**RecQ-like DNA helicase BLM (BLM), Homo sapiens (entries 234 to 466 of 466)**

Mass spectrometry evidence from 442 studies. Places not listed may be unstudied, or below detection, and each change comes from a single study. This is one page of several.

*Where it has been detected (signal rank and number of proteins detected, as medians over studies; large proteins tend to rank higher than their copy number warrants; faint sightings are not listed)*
- cultured breast cell line [#4300 of 6900 (1 study)]
- urothelial cells (Homo sapiens with BK polyomavirus) [#4500 of 7500 (1 study)]
- MIA PaCa-2 cells [#4100 of 6100 (3 studies, 2200 to 4600)]
- HEK293 Flp-In cells [#4800 of 8400 (1 study)]
- T47D cells [#4000 of 5900 (1 study)]
- foreskin fibroblasts [#4400 of 7200 (1 study)]
- Flp-In 293 cells [#4600 of 7700 (1 study)]
- Huh7 cells (Homo sapiens with MERS coronavirus) [#4400 of 6900 (1 study)]
- liver sinusoidal endothelial cells [#4400 of 6800 (1 study)]
- QBI-293 cells [#4500 of 7000 (1 study)]
- NCI-H660 cells [#5300 of 9500 (1 study)]
- SK-MEL-2 cells [#4400 of 6600 (1 study)]
- TT cells [#4900 of 8100 (1 study)]
- MDA-MB-468 cells [#5800 of 11000 (1 study)]
- renal proximal tubular epithelial cells (Homo sapiens with BK polyomavirus) [#4800 of 7500 (1 study)]
- renal proximal tubular epithelial cells [#5000 of 7500 (1 study)]
- MD55A3 cells [#5100 of 7700 (1 study)]
- DLD-1 cells [#5600 of 9300 (2 studies, 5100 to 6200)]
- Calu-3 cells [#5100 of 7400 (1 study)]
- HMy2.C1R cells [#5300 of 7700 (1 study)]
- iPSC-derived cardiomyocytes [#6300 of 11000 (1 study)]
- Merkel cell carcinoma xenograft tumor (Homo sapiens with Mus musculus) [#7100 of 11000 (1 study)]

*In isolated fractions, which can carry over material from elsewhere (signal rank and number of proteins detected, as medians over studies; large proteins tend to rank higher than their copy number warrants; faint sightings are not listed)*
- glioblastoma cells, mitochondria-associated membranes [#580 of 7500 (1 study)]
- HEK293 cells, polysome fractions 11-20 [#400 of 2300 (1 study)]
- U2OS cells, nucleus [#480 of 3100 (1 study)]
- SU-DHL-5 cells, chromatin [#510 of 3400 (1 study)]
- Huh7 cells, nucleus [#600 of 4200 (1 study)]
- HEK293 cells, chromatin [#810 of 4500 (1 study)]
- HAP1 cells, nucleus [#620 of 2400 (1 study)]
- KBM-7 cells, chromatin [#790 of 3200 (1 study)]
- HEK293 cells, polysome fractions 9-10 [#770 of 2900 (1 study)]
- H1299 cells, nuclear inclusions [#840 of 3300 (1 study)]
- foreskin fibroblasts, cytoplasm [#1500 of 5900 (1 study)]
- HEK293F cells, nucleus [#1400 of 5100 (1 study)]

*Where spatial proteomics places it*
- nucleus [NCI-H1568 cells, NCI-H1975 cells, NCI-H2009 cells, NCI-H727 cells, Flp-In 293 cells]
- high-density nucleosol, including ribosome [HCC827 cells, MCF7 cells, NCI-H322 cells, U251 cells]

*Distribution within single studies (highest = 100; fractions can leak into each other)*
- haematopoietic and lymphoid cancer cell lines 100, bone cancer cell lines 93, esophagus cancer cell lines 77, upper aerodigestive tract cancer cell lines 72, down to pleura cancer cell lines 31
- HCC1569 cells 100, LCC2 cells 67, MCF7 cells 62, HCC1187 cells 61, down to HCC1937 cells 53
- CAL-51 cells 100, SUM149PT cells 98, HCC1143 cells 83, MCF7 cells 75, down to HCC1419 cells 44
- HCC1599 cells 100, HCC2157 cells 73, MDA-MB-453 cells 61, MDA-MB-231 cells 59, down to SUM185PE cells 42
- ML-2 cells 100, PL-21 cells 82, RS4;11 cells 80, NB4 cells 66, down to SIG-M5 cells 20
- SU.86.86 cells 100, KYSE-270 cells 75, COR-L24 cells 47, TT cells 18
- Jurkat cells 100, HEK293T cells 74, CAL-33 cells 22, SK-N-AS cells 22
- stromal vascular fraction 100, white adipose tissue 32, adipocytes 19
- HEK293T cells 100, HCT116 cells 77, U2OS cells 68, RPE1 cells 43
- K562 cells 100, LPS141 cells 67, SK-MEL-147 cells 53, A431 cells 50, down to NCI-H1975 cells 27
- Panc 10.05 cells 100, HPAC cells 68, SW1990 cells 60, PANC-1 cells 53, down to AsPC-1 cells 36
- NCI-H23 cells culture medium 100, NCI-H1975 cells culture medium 26, NCI-H1437 cells culture medium 15
- fractions of neural stem cells: cytosol 100, whole 88, nucleus 29
- K562 cells 100, MOLM-16 cells 46, NOMO-1 cells 37

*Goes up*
- human A375 melanoma cells; gemcitabine (20 nM, 24 h) vs untreated: 1.7× (n=3)
- human A375 melanoma cells; CR-1-31-B (10 nM, 36 h) vs DMSO: 2× (n=4)
- BRAF-inhibitor-resistant human A375R melanoma cells selected with PLX4032; CR-1-31-B (10 nM, 36 h) vs DMSO: 1.5× (n=4)
- primary B cells isolated from human peripheral blood and cultured; EBV infection (4 days) vs uninfected: 2.1× (n=3)
- primary B cells isolated from human peripheral blood and cultured; EBV infection (7 days) vs uninfected: 1.5× (n=3)
- laser-microdissected epithelial cells from human fallopian tube lesions and high-grade serous carcinoma; invasive carcinoma vs FOXJ1-negative epithelium: 1.5× (n=6)
- crude chromatin fraction of human HEK293 cells; heat shock vs control: 3.7× (n=3)
- crude chromatin fraction of human HEK293 cells; heat shock followed by recovery vs control: 3.5× (n=3)
- human HEK293T cells; MLN4924 (2 µM, 24 h) vs DMSO: 1.6× (n=3)
- human HT-1080 cells; NCGC-6782 (1 µM, 24 h) vs DMSO: 2.1× (n=4)
- human hTERT-RPE-1 cells synchronised with palbociclib; 6 h (S phase) vs 0 h after release from palbociclib arrest: 1.7× (n=2)
- human hTERT-RPE-1 cells synchronised with palbociclib; 10 h (G2) vs 0 h after release from palbociclib arrest: 2.1× (n=2)
- human hTERT-RPE-1 cells synchronised with palbociclib; 15 h (M/early G1) vs 0 h after release from palbociclib arrest: 2× (n=2)
- day-12 induced neurons derived from human H9 embryonic stem cells; FAM134A/B/C, TEX264 and CCPG1 quintuple knockout vs wild type: 1.4× (n=3)
- day-12 induced neurons derived from human H9 embryonic stem cells; CCPG1 loss added to FAM134A/B/C and TEX264 quadruple knockout (quintuple vs quadruple knockout): 1.4× (n=3)
- human induced pluripotent stem cells 201B7 vs human dermal fibroblasts HDF1388 in culture; iPSC 201B7 vs parental dermal fibroblasts: quantified only in iPSC (n=3)
- human iPSC-derived endothelial cells vs human induced pluripotent stem cells; iPSC-derived endothelial cells (day 21) vs undifferentiated iPSCs: 2.1× (n=3)
- human induced pluripotent stem cells differentiated into keratinocytes in culture; passage 0 vs day 17 of differentiation: 3.1× (n=5)
- human KOLF2.1J iPSCs differentiated into neurons in culture; day 21 of neuronal differentiation vs undifferentiated iPSCs: 5.6× (n=5)
- human K029A melanoma cells; pitavastatin plus GGPP vs pitavastatin alone, in BRAF-inhibitor resistant cells: 1.3× (n=3)
- early-stage non-small cell lung cancer tumours; squamous cell carcinoma vs adenocarcinoma: 1.3× (n=32)
- early-stage non-small cell lung cancer tumours; large cell carcinoma vs adenocarcinoma: 1.3× (n=22)
- early-stage non-small cell lung cancer tumours; large cell neuroendocrine carcinoma vs adenocarcinoma: 1.7× (n=10)
- primary human myotubes differentiated in culture from skeletal muscle myoblasts in serum-free medium; day 10 vs day 1 of differentiation, with IGF1: quantified only in +IGF1 day 10 (n=4)
- human SK-N-BE2 neuroblastoma cells; VZV infection (30 h) vs uninfected: 1.6× (n=4)
- human SW620 colorectal adenocarcinoma cells expressing HLA-A*03:01; chemotherapy vs DMSO: 1.5× (n=3)
- human THP-1 cells; DYRK1A inhibitor SM13797 (24 h) vs DMSO: 1.3× (n=3)
- human U251 glioblastoma cells under continuous temozolomide treatment; temozolomide for 3 days vs untreated: 1.5× (n=5)
- human U251 glioblastoma cells under continuous temozolomide treatment; temozolomide for 21 days vs untreated: 1.5× (n=5)

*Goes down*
- human 22Rv1 prostate cancer cells; PeS-9 (4 µM, 48 h) vs DMSO vehicle: 4.7× (n=3)
- human A375 melanoma cells; gemcitabine plus JNK-IN-8 vs gemcitabine alone: 2.5× (n=3)
- human A375 melanoma cells; vemurafenib (24 h) vs untreated: 2.5× (n=3)
- human A431 epidermoid carcinoma cells; gefitinib (48 h) vs untreated, both with control siRNA: 1.5× (n=3)
- human A673 Ewing sarcoma cells; 3D culture vs 2D adherent culture, control shGFP cells: 1.4× (n=3)
- differentiated polarized monolayers of human ARPE-19 cells; LPS (24 h) vs untreated: 1.3× (n=3)
- 10-week cortical organoids differentiated from human induced pluripotent stem cells vs human induced pluripotent stem cells (UCLiOO017-A-1 line); cortical organoids (IDMA medium) vs undifferentiated iPSCs: quantified only in iPSC (n=3)
- human cultured cell line; 17-AAG vs DMSO, in wild-type cells: 1.7× (n=3)
- cultured human cells; FBL knockdown vs scrambled control, 96 h: 1.4× (n=3)
- human DU145 prostate cancer cells; menadione vs untreated: 1.8× (n=4)
- embryoid bodies differentiated from human H9 embryonic stem cells vs human H9 embryonic stem cells; embryoid body differentiation vs undifferentiated stem cells: 1.3× (n=3)
- embryoid bodies differentiated from human HS980 embryonic stem cells vs human HS980 embryonic stem cells; embryoid body differentiation vs undifferentiated stem cells: 1.4× (n=3)
- human H9 embryonic stem cells grown on Matrigel after passage on mouse feeder fibroblasts; DAP5 shRNA knockdown vs non-targeting shRNA: 1.5× (n=4)
- human HCC827 lung adenocarcinoma cells; gefitinib-resistant HCC827/GR vs parental HCC827: quantified only in HCC827 parental (n=3)
- human HEK293T cells; cysteine-free medium vs complete medium (24 h): 1.5× (n=4)
- CD34-positive hematopoietic stem cells from mobilized peripheral blood of healthy donors, expanded in vitro; 14 days on 3D PDMS scaffolds vs day 0: 2.7× (n=4)
- human HT29 colorectal cancer cells; PHD2 and GSTP1 double knockout vs control: 2× (n=3)
- human Huh7.5 hepatoma cells transduced with lentivirus; Zika virus infection vs mock, in empty-vector control cells: 2.1× (n=4)
- human Huh7.5 hepatoma cells transduced with lentivirus; dengue virus 2 infection vs mock, in empty-vector control cells: 4× (n=5)
- NP-40-insoluble fraction of human IMR90 lung fibroblasts; replicative senescent vs proliferative: 1.5× (n=4)
- NP-40-insoluble fraction of human IMR90 lung fibroblasts; replicative senescent vs proliferative, both ATP-supplemented: 1.8× (n=4)
- proliferative early-passage human IMR90 lung fibroblasts; Inflachromene (5 days) vs untreated: 2× (n=3)
- human IMR90 lung fibroblasts; replicative senescence vs proliferative: 1.7× (n=4)
- human IMR90 lung fibroblasts; replicative senescence vs proliferative, both treated with 8 uM Bortezomib for 4 h: 1.7× (n=4)
- induced hepatocytes differentiated from human iPSCs in culture vs human induced pluripotent stem cells; induced hepatocytes vs iPSCs, both control: quantified only in iPSC control (n=5)
- human hiPSC-derived Ngn2-induced neurons vs human hiPSCs; Ngn2-induced neurons (18 days) vs hiPSCs: 3.7× (n=2)
- H9 human embryonic stem cells differentiating into induced neurons by NGN2 induction; day 1 vs day 0 of neuronal differentiation: 1.4× (n=2)
- H9 human embryonic stem cells differentiating into induced neurons by NGN2 induction; day 2 vs day 0 of neuronal differentiation: 2× (n=2)
- H9 human embryonic stem cells differentiating into induced neurons by NGN2 induction; day 4 vs day 0 of neuronal differentiation: 2.5× (n=2)
- H9 human embryonic stem cells differentiating into induced neurons by NGN2 induction; day 6 vs day 0 of neuronal differentiation: 2.4× (n=2); this study has 3 more such comparisons
- human iPSC-derived cells carrying doxycycline-inducible NGN2, cultured feeder-free; day 7 of neuronal induction vs undifferentiated iPSCs: quantified only in iPSC (n=3)
- human iPSC-derived cells carrying doxycycline-inducible NGN2, cultured feeder-free; day 14 of neuronal induction vs undifferentiated iPSCs: 8.8× (n=3)
- human induced pluripotent stem cells differentiated into keratinocytes in culture; day 17 of differentiation vs day 0: 11× (n=5)
- human NGN3-inducible iPSC-derived neurons (NGN3m line) differentiated in culture; day 5 vs day 0 of doxycycline-induced NGN3 differentiation: 3× (n=3)
- human NGN3-inducible iPSC-derived neurons (NGN3m line) differentiated in culture; day 5 vs day 3 of doxycycline-induced NGN3 differentiation: 2.2× (n=3)
- human Ff-I01 iPSCs differentiated into hepatocyte-like cells in 2D culture; day 7 of differentiation vs day 0 iPSCs: 1.7× (n=3)
- human Ff-I01 iPSCs differentiated into hepatocyte-like cells in 2D culture; day 9 of differentiation vs day 0 iPSCs: 1.6× (n=3)
- human Ff-I01 iPSCs differentiated into hepatocyte-like cells in 2D culture; day 11 of differentiation vs day 0 iPSCs: 1.6× (n=3)
- human Ff-I01 iPSCs differentiated into hepatocyte-like cells in 2D culture; day 13 of differentiation vs day 0 iPSCs: 2.2× (n=3); this study has 2 more such comparisons
- human K029A melanoma cells; pitavastatin (24 h) vs DMSO, in BRAF-inhibitor resistant cells: 1.3× (n=3)
- human K029A melanoma cells; chronic BRAF-inhibitor resistant vs parental, both DMSO-treated: 1.4× (n=3)
- human K562 chronic myeloid leukemia cells and their imatinib-resistant derivative ImR; imatinib-resistant ImR vs parental K562, both drug-free: 1.6× (n=4)
- human K562 chronic myeloid leukemia cells and their imatinib-resistant derivative ImR; imatinib vs untreated in K562: 1.5× (n=4)
- immortalized human KM155C25 skeletal muscle satellite cells; differentiation day 1 (24 h) vs proliferating myoblasts (day -1): 1.5× (n=3)
- immortalized human KM155C25 skeletal muscle satellite cells; differentiation day 2 (48 h) vs proliferating myoblasts (day -1): 1.9× (n=3)
- immortalized human KM155C25 skeletal muscle satellite cells; differentiation day 3 (72 h) vs proliferating myoblasts (day -1): 2.2× (n=3)
- immortalized human KM155C25 skeletal muscle satellite cells; differentiation day 4 (96 h) vs proliferating myoblasts (day -1): 2.2× (n=3)
- human LNCaP cells; compound T (48 h) vs DMSO: 1.6× (n=3)
- human MCF7 breast cancer cells; STARD7 shRNA knockdown vs control shRNA: 2.4× (n=3)
- human MDA-MB-231 breast cancer cells; palbociclib (7 days) vs DMSO, in serum-containing medium: 1.7× (n=2)
- human MDA-MB-231 breast cancer cells; palbociclib (7 days) vs DMSO, serum-free medium for the last 24 h: 1.5× (n=3)
- human MM.1S multiple myeloma cells; palbociclib (24 h) vs DMSO: 1.5× (n=2)
- human MM.1S multiple myeloma cells; YKL-06-102 (24 h) vs DMSO: 1.5× (n=2)
- human NB1 neuroblastoma cells; ALKAL2 with lorlatinib vs ALKAL2 alone, 24 h: 1.4× (n=2)
- human NCI-H1944 lung adenocarcinoma cells; IFN-γ (48 h) vs no IFN-γ, both with PTP4A1 siRNA: 1.4× (n=3)
- human OMM2.5 uveal melanoma cells expressing Cas9 with a doxycycline-inducible CDS2 sgRNA; doxycycline-induced CDS2 knockout vs DMSO vehicle: 1.8× (n=3)
- human PANC-1 pancreatic cancer cells; RMC-7977 (24 h) vs DMSO: 2.2× (n=3)
- human PANC-1 pancreatic cancer cells; RMC-7977 (168 h) vs DMSO: 2.8× (n=3)
- human PaTu-8988T pancreatic cancer cells; 5 uM brequinar (24 h) vs DMSO: 1.4× (n=3)
- human SH-SY5Y neuroblastoma cells; differentiation for 10 days vs undifferentiated, wild type: 1.8× (n=3)
- human SW1222 colorectal cancer cells; hypoxia vs normoxia, both at pH 7.4: 1.5× (n=3)
- human SW1222 colorectal cancer cells; hypoxia vs normoxia, both at pH 6.4: 2.4× (n=3)
- human SW1222 colorectal cancer cells; acidic pH 6.4 vs pH 7.4, both in hypoxia: 1.8× (n=3)
- human THP-1 monocytic cells; 40 nM bis-HTE-dd-cGAMP for 18 h vs untreated: 1.5× (n=4)
- human U2OS cells; EL133 vs DMSO: 1.6× (n=4)
- human VL-17A cells (HepG2 derivative overexpressing alcohol dehydrogenase and CYP2E1); 100 mM ethanol for 48 h vs untreated: 1.6× (n=5)

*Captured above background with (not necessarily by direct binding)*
- streptavidin pull-downs of biotinylated proteins from human A549 cells expressing BRD9-TurboID vs streptavidin pull-downs of biotinylated proteins from human A549 cells expressing mCherry-TurboID; BRD9-TurboID vs mCherry-TurboID control: 11× (n=3)
- co-immunoprecipitates from transfected human cells; IL-12alpha co-IP vs empty vector, both UV-irradiated: 3.5× (n=3)
- co-immunoprecipitates from transfected human cells; IL-23alpha co-IP vs empty vector, both UV-irradiated: 3.6× (n=3)
- streptavidin pull-downs of biotinylated proteins from human cells with doxycycline-inducible TurboID fusions; RAF1 catalytic domain-TurboID vs GFP-TurboID, both amino acid starved for 30 min: 2× (n=3)
- anti-HA pull-downs from human cultured cells arrested in mitosis with nocodazole and treated with BI-2536; PLK1-3HA pull-down vs control pull-down: 4.8× (n=6)
- BioID streptavidin pull-downs of BirA*-GR from human Flp-In T-REx 293 cells vs streptavidin pull-downs of BirA* control from human Flp-In T-REx 293 cells; BirA*-GR pull-down vs BirA* alone, both with dexamethasone: 3.9× (n=2)
- tagged-bait pull-downs from human Flp-In T-REx 293 cells; ADAR1 p110 wild-type bait vs GFP control bait, no interferon: quantified only in p110 WT untreated (n=3)
- tagged-bait pull-downs from human Flp-In T-REx 293 cells; ADAR1 p110 wild-type bait vs GFP control bait, interferon treated: quantified only in p110 WT IFN (n=3)
- tagged-bait pull-downs from human Flp-In T-REx 293 cells; ADAR1 p150 wild-type bait vs GFP control bait, interferon treated: quantified only in p150 WT IFN (n=3)
- BioID proximity-labeling pull-downs from human Flp-In T-REx 293 cells; BirA-ADAR1 p110 vs BirA-GFP, both poly(I:C) treated: quantified only in p110 poly(I:C) (n=3)
- anti-HA pull-downs from formaldehyde-crosslinked human HAP1 cells; SRBD1-HA pull-down vs parental cells without HA tag: 3.5× (n=4)
- StrepTactin pull-downs from human HEK293 Flp-In T-REx cells; G73,74A FUBI-eS30-StHA pull-down vs HASt-GFP pull-down: quantified only in G73,74A mutant (n=3)
- streptavidin pull-downs of biotinylated proteins from human HEK293 Flp-In T-REx cells expressing Myc-UltraID constructs; full-length RNPS1-UltraID vs NLS-UltraID control: quantified only in RNPS1 full-length (n=4)
- streptavidin pull-downs of biotinylated proteins from human HEK293 Flp-In T-REx cells; BioID2-RPA1 pull-down vs parental cells without bait, untreated: quantified only in RPA1 untreated (n=3)
- streptavidin pull-downs from human HEK293 cells; BirA*Flag-tLT330 pull-down vs BirA*Flag alone: 3.4× (n=3)
- streptavidin pull-downs from human HEK293 cells; tLT330-BirA*Flag pull-down vs BirA*Flag alone: 4.3× (n=3)
- pull-downs with recombinant K57A-Rlig1 from lysates of human HEK293 Rlig1-knockout cells vs pull-downs with beads alone from lysates of human HEK293 Rlig1-knockout cells; K57A-Rlig1 pull-down vs bead control, unstressed cells: 4.1× (n=3)
- human HEK293T cells, nucleus proximity-labeling samples; BmTyr with Cu labeling vs untransfected: quantified only in BmTyr Cu (n=3)
- anti-HA pull-downs from human HEK293T cells; HA-GABARAP-L2 WT pull-down vs HA-only control: quantified only in GABARAP-L2 WT (n=3)
- anti-HA pull-downs from human HEK293T cells; HA-GABARAP-L2 S87/88A pull-down vs HA-only control: quantified only in S87/88A (n=3)
- anti-HA pull-downs from human HEK293T cells; HA-GABARAP-L2 S87/88D pull-down vs HA-only control: quantified only in S87/88D (n=3)
- streptavidin pull-downs of biotinylated proteins from human HEK293T cells; N-terminal BirA-PAX3-FOXO1 proximity labelling vs BirA alone: 2.7× (n=4)
- human 293T cells; organic solvent extraction followed by Ti4+-IMAC capture vs total cell lysate: 64× (n=3)
- human 293T cells; organic solvent extraction of cross-linked nucleic acid-protein complexes vs total cell lysate: 18× (n=3)
- anti-GFP chromatin pull-downs from human HEK293T cells with doxycycline-induced GFP-tagged protein; ZBTB11-GFP pull-down vs GFP alone: quantified only in ZBTB11-GFP (n=2)
- anti-GFP chromatin pull-downs from human HEK293T cells with doxycycline-induced GFP-tagged protein; ZBTB7A-GFP pull-down vs GFP alone: quantified only in ZBTB7A-GFP (n=2)
- BioID streptavidin pull-downs from human HEK293T cells; TRMT112-BirA* pull-down vs BirA* alone: 5.7× (n=5)
- streptavidin pull-downs of biotinylated proteins from human HEK293T cells expressing miniTurbo fusions; MAFG miniTurbo pull-down (DMSO) vs NLS-miniTurbo control: 7.1× (n=2)
- immunoprecipitates from human HEK293T cells; anti-GFP vs anti-IgG pull-down, cells expressing GFP: quantified only in anti-GFP, GFP (n=3)
- immunoprecipitates from human HEK293T cells; anti-GFP vs anti-IgG pull-down, cells expressing GFP-SPP: quantified only in anti-GFP, GFP-SPP (n=3)
- immunoprecipitates from human HEK293T cells; anti-GFP vs anti-IgG pull-down, cells expressing mRFP-Q74 and GFP: quantified only in anti-GFP, Q74+GFP (n=3)
- lysates of interferon-treated, differentiated HBV-replicating HepG2H1.3 cells, pulled down with streptavidin beads; double-stranded DNA oligomer 033 pull-down vs beads only: quantified only in dsDNA 033 (n=4)
- immunoprecipitates from human JJN3 myeloma cells; anti-DCAF1 pull-down vs IgG pull-down, VPR08 (150)-treated cells: quantified only in DCAF1 VPR08 150 (n=3)
- RNA-binding protein pull-downs from human Jurkat T cells co-incubated with EVs from RBE cells; EV RNA-tagged pull-down vs control, 1 h co-incubation: 2.1× (n=3)
- ChIP pull-downs of crosslinked chromatin from human Jurkat cells; MYB ChIP vs IgG ChIP, both DMSO-treated: 3.3× (n=4)
- ChIP pull-downs of crosslinked chromatin from human Jurkat cells; MYB ChIP vs IgG ChIP, both dTAG-treated: 2.2× (n=4)
- His6-tagged bait pull-downs on m-IMAC columns from human MCF-7 cell lysate; His6-Max pull-down vs His6-GFP control pull-down: 3.3× (n=3, technical repeats)
- neutravidin pull-downs of biotinylated proteins from human NB4 cells expressing BirA ligase; C/EBPα p30-BirA vs BirA alone: 2.5× (n=4)
- human NCI-H69 small cell lung cancer cells; EZH2 ProtA-TurboID vs IgG control, after DMSO: 2.2× (n=3)
- GFP-Trap pull-downs from human RPE1-hTERT cells expressing GFP-LEO1; GFP-LEO1 pull-down vs blocked beads, untreated cells: quantified only in LEO1 untreated (n=4)
- anti-FLAG pull-downs from human SW620 colon cancer cells; Flag-Tet2CD pull-down vs empty vector pull-down: 2.3× (n=3, technical repeats)
- SMANTIS antisense-oligonucleotide pull-downs from UV-crosslinked human THP-1 monocytic cells; SMANTIS pulldown in NTC cells vs SMANTIS knockout cells: 3.6× (n=4)
- Ni-NTA pull-downs of RNF4-TULIP2 constructs from human U2OS cells; RNF4-TULIP2 pull-down vs RNF4-TULIP2-ΔGG pull-down: quantified only in RNF4-TULIP2 (n=2)
- streptavidin pull-downs from human U2OS cell lines stably expressing TurboID constructs; TurboID-PML wild type vs TurboID alone: quantified only in PML WT (n=3)
- streptavidin pull-downs from human U2OS cell lines stably expressing TurboID constructs; TurboID-PML 3MAS mutant vs TurboID alone: quantified only in PML 3MAS (n=3)
- streptavidin pull-downs from human U2OS cell lines stably expressing TurboID constructs; TurboID-PML wild type vs TurboID alone, both with arsenic trioxide: quantified only in PML WT ATO (n=3)

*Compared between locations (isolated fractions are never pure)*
- Homo sapiens; embryonal carcinoma cells vs foreskin fibroblasts: 11× higher (n=3)
- Homo sapiens; primary adipocytes vs stromal vascular fraction: 5.1× lower (n=7)
- Homo sapiens; foreskin fibroblasts vs H9 embryonic stem cells: 1.5× lower (n=3)
- Homo sapiens; foreskin fibroblasts vs HS980 embryonic stem cells: 1.4× lower (n=3)
- Homo sapiens foreskin fibroblasts; nuclear vs cytoplasmic fraction, mock-infected: 1.9× lower (n=3)
- Homo sapiens; immortalized HCMEC/D3 cells vs primary HBMVEC: 2.2× higher (n=3)
- Homo sapiens HEK293F cells; nuclear fraction vs cytoplasmic fraction: quantified only in nucleus input (n=4)
- Homo sapiens; HUVECs vs iPSCs: 2.6× higher (n=3)
- human neural stem cells; nucleus vs whole cell input: 2.8× lower (n=4)
- human neural stem cells; nucleus vs cytosol: 3.2× lower (n=4)
- Homo sapiens; RKO cells vs iPSCs: 1.6× lower (n=3)
- Homo sapiens; skull vs pelvis: 1.7× higher (n=15)
- Homo sapiens; whole adipose tissue vs stromal vascular fraction: 3× lower (n=7)

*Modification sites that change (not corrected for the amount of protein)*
- K1068 acetylation (P54132): human HAP1 cells; HDAC3 knockout with catalytically inactive HDAC3 vs wild type: 1.7× higher (n=3)
- K185 acetylation (P54132): human HAP1 cells; MS-275 (3 µM, 24 h) vs untreated: 1.7× higher (n=3)
- K29 acetylation (P54132): human HAP1 cells; MS-275 (3 µM, 24 h) vs untreated: 1.9× higher (n=3)
- K29 acetylation (P54132): human HAP1 cells; HDAC2 knockout with catalytically inactive HDAC2 vs wild type: 1.9× higher (n=3)
- K29 acetylation (P54132): human HAP1 cells; HDAC3 knockout with catalytically inactive HDAC3 vs wild type: 1.4× higher (n=3)
- S1310 phosphorylation (P54132): human A549 cells; HBSS starvation (1 h) vs fed DMEM: 1.7× lower (n=6)
- S1353 phosphorylation (P54132): human PANC-1 pancreatic carcinoma cells; vvDD-IL2 vaccinia virus infection vs mock: 1.5× lower (n=4)
- S144 phosphorylation (P54132): human OVCAR-8 ovarian cancer cells; brigatinib (2.5 µM, 24 h) vs untreated: 1.4× higher (n=3)
- S168 phosphorylation (P54132): human HCT116 cells; Salmonella infection (30 min) vs uninfected: 1.9× lower (n=3)
- S269 phosphorylation (P54132): human BL-2 Burkitt lymphoma cells; 30 min anti-IgM stimulation vs unstimulated, both with DMSO solvent: 1.8× lower (n=2)
- S269 phosphorylation (P54132): human NCI-H358 lung cancer cells; MRTX1257 (24 h) vs DMSO: 1.5× lower (n=4)
- S282 phosphorylation (P54132): human pancreatic ductal adenocarcinoma cells; copanlisib (24 h) vs vehicle control (24 h): 2.1× lower (n=3)
- S282 phosphorylation (P54132): human pancreatic ductal adenocarcinoma cells; copanlisib plus subasumstat (24 h) vs vehicle control (24 h): 2× lower (n=3)
- S328 phosphorylation (P54132): human NCI-H358 lung cancer cells; MRTX1257 (24 h) vs DMSO: 1.8× lower (n=4)
- S328 phosphorylation (P54132): human PANC-1 pancreatic carcinoma cells; vvDD-IL2 vaccinia virus infection vs mock: 1.4× lower (n=4)
- S328 phosphorylation (P54132): human pancreatic ductal adenocarcinoma cells; copanlisib (24 h) vs vehicle control (24 h): 1.8× lower (n=3)
- S328 phosphorylation (P54132): human pancreatic ductal adenocarcinoma cells; copanlisib plus subasumstat (24 h) vs vehicle control (24 h): 2× lower (n=3)
- S328 phosphorylation (P54132): human RC-K8 lymphoma cell clones; ZNF217 knockout vs wild type: 2.4× lower (n=4)
- S328 phosphorylation (P54132): human pluripotent stem cells differentiating into cerebral organoids; 8 days vs 0 min of differentiation: 1.5× lower (n=4)
- S419 phosphorylation (P54132): human HaCaT cells; 10% serum (10 min) vs untreated: 6.1× higher (n=4)
- S422 phosphorylation (P54132): human pancreatic ductal adenocarcinoma cells; copanlisib plus subasumstat (24 h) vs vehicle control (24 h): 2.5× lower (n=3)
- S499 phosphorylation (P54132): human BT-474 cells; 10% serum (10 min) vs untreated: 1.6× higher (n=4)
- S499 phosphorylation (P54132): human HaCaT cells; 10% serum (10 min) vs untreated: 2.6× higher (n=4)
- T114 phosphorylation (P54132): human BL-2 Burkitt lymphoma cells; 30 min anti-IgM stimulation vs unstimulated, both with DMSO solvent: 2.3× lower (n=2)
- T114 phosphorylation (P54132): human PANC-1 pancreatic carcinoma cells; vvDD-IL2 vaccinia virus infection vs mock: 2.4× lower (n=4)
- T125 phosphorylation (P54132): human BL-2 Burkitt lymphoma cells; 30 min anti-IgM stimulation vs unstimulated, both with DMSO solvent: 2.3× lower (n=2)
- T171 phosphorylation (P54132): human BL-2 Burkitt lymphoma cells; 30 min anti-IgM stimulation vs unstimulated, both with DMSO solvent: 1.7× lower (n=2)
- T337 phosphorylation (P54132): human BL-2 Burkitt lymphoma cells; 30 min anti-IgM stimulation vs unstimulated, both with DMSO solvent: 1.4× lower (n=2)
- T337 phosphorylation (P54132): human pancreatic ductal adenocarcinoma cells; copanlisib plus subasumstat (24 h) vs vehicle control (24 h): 2.2× lower (n=3)